Haloferax volcanii phosphoribosylamine--glycine ligase (purD) [HVO_1657]

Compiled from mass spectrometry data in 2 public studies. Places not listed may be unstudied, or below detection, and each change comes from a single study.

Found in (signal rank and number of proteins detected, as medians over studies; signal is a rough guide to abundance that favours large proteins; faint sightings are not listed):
cultured cells: rank 660 of 2200 (1 study)

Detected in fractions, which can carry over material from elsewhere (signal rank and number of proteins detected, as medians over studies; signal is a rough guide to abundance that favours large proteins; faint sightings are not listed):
cultured cells, soluble fraction: rank 120 of 2200 (1 study)
cultured cells, membranes: rank 280 of 2200 (1 study)